TG 15:0_16:0_18:0

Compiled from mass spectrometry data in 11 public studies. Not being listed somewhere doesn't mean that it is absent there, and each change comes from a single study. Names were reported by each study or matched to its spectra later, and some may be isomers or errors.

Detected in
blood plasma (Homo sapiens)	2 studies
whole body (Haemonchus contortus)	1 study
HCT116 spheroids (Homo sapiens)	1 study
HT-29 spheroids (Homo sapiens)	1 study
MIA PaCa-2 cells (Homo sapiens)	1 study
PANC-1 cells (Homo sapiens)	1 study
white adipose tissue (Homo sapiens)	1 study
adrenal gland (Mus musculus)	1 study
brown adipose tissue (Mus musculus)	1 study
ear skin (Mus musculus)	1 study
kidney (Mus musculus)	1 study
skeletal muscle (Mus musculus)	1 study
small intestine (Mus musculus)	1 study
testis (Mus musculus)	1 study
white adipose tissue (Mus musculus)	1 study
adipose tissue (Mus musculus)	1 study
bone marrow myeloid cells (Mus musculus)	1 study
pancreatic tumor cancer cells (Mus musculus)	1 study
liver (Mus musculus)	1 study
brain (Mus musculus)	1 study